**Proteome changes from CRISPRi knockdown of PP_0226, PP_2339 and PP_3365 in isoprenol-producing Pseudomonas putida KT2440**

Here a guide RNA array directed CRISPR interference against PP_0226, PP_2339 and PP_3365 in a Pseudomonas putida KT2440 strain engineered to produce isoprenol. PP_2339 encodes aconitate hydratase B, a tricarboxylic acid cycle enzyme. Whole-cell proteomes were compared with the control strain of the screen.

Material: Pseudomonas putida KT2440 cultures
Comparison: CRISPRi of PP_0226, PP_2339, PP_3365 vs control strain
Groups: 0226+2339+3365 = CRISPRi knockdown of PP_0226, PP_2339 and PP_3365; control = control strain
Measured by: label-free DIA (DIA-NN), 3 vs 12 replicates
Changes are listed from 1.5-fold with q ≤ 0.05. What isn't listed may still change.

Of 1578 proteins tested, 14 were higher and 17 lower in “0226+2339+3365” than in “control”.

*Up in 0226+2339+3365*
gene_name	protein_id	protein	fold_change	same_direction_in
PP_2052	Q88L83	Bifunctional enzyme: sugar-phosphatase/mannitol-1-phosphate 5-dehydrogenase	5.6-fold	3/3
nhaP	Q88D53	NhaP-type Na+/H+ and K+/H+ antiporters	3.1-fold	2/2
bglX	Q88N13	Periplasmic beta-glucosidase	3-fold	3/3
flgG	Q88ER8	Flagellar basal-body rod protein FlgG	2.7-fold	2/2
yehW	Q88PI1	Osmoprotectant ABC transporter permease subunit	2.4-fold	3/3
PP_2140	Q88KZ8	PasA protein	2.3-fold	3/3
PP_4268	Q88F31	Nucleoid-associated protein PP_4268	2.2-fold	3/3
iscU	Q88PK7	Iron-sulfur cluster assembly scaffold protein IscU	2-fold	3/3
PP_1791	Q88LY5	Aldolase/synthase	1.8-fold	3/3
gdhA	Q88Q23	Glutamate dehydrogenase	1.7-fold	3/3
yehX	Q88PI2	Quaternary amine transport ATP-binding protein	1.6-fold	3/3
PP_0168	Q88RG2	Surface adhesion protein	1.5-fold	3/3
capB	Q88NV5	Cold shock protein CapB	1.5-fold	3/3
ibpA	Q88LF1	Small heat shock protein IbpA	1.5-fold	3/3

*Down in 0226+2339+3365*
gene	accession	description	fold_change	same_direction_in
PP_0581	Q88QB3	3-oxoacyl-(Acyl-carrier-protein) reductase	6.3-fold	2/2
dnaB	Q88DF2	Replicative DNA helicase	6.3-fold	2/2
pta	Q88PS4	Phosphate acetyltransferase	5.2-fold	2/2
PP_3227	Q88HX6	Transcriptional regulator, LysR family	3.6-fold	2/2
PP_5332	Q88C51	Putative glucose-6-phosphate 1-epimerase	3.5-fold	2/2
PP_0925	Q88PC5	Acyl-CoA dehydrogenase	3.5-fold	3/3
PP_3316	Q88HN7	Chaperone-associated ATPase	3.1-fold	3/3
PP_2094	Q88L41	Nitrate-binding protein NasS	2.8-fold	2/2
PP_2662	Q88JI7	Porin domain-containing protein	2.7-fold	3/3
xdhB	Q88F20	Xanthine dehydrogenase subunit XdhB	2.4-fold	3/3
acnB	Q88KF1	Aconitate hydratase B	2-fold	3/3
parE	Q88DB2	DNA topoisomerase 4 subunit B	1.9-fold	3/3
PP_0763	Q88PT5	Medium-chain-fatty-acid CoA ligase	1.8-fold	3/3
pprA	Q88RE6		1.7-fold	3/3
PP_3431	Q88HC9	ThiJ/PfpI family protein	1.6-fold	3/3
ompR	Q88R87	DNA-binding dual transcriptional regulator OmpR	1.5-fold	3/3
katG	Q88GQ0	Catalase-peroxidase	1.5-fold	3/3

Aconitate hydratase B (AcnB), the product of the targeted PP_2339, is lower, as expected from the knockdown. Phosphate acetyltransferase (Pta), which is part of acetate overflow metabolism, also drops, and proteins for osmoprotectant transport (YehW, YehX) rise.